Title: srm (Spermidine synthase) in Danio rerio [F1R3G8]

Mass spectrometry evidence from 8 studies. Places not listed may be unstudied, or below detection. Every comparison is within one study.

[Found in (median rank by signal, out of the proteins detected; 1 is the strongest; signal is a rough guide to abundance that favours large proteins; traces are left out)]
PAC2 cells [#510 of 6400 (1 study)]
embryo [#470 of 3800 (1 study)]
liver [#640 of 5200 (1 study)]
larval trunk [#1000 of 5700 (1 study)]
endothelial cells [#660 of 2000 (1 study)]
sperm [#1700 of 4700 (1 study)]
eye [#1600 of 2700 (1 study)]
ventricle [#2200 of 5000 (1 study)]
atrium [#2300 of 5300 (1 study)]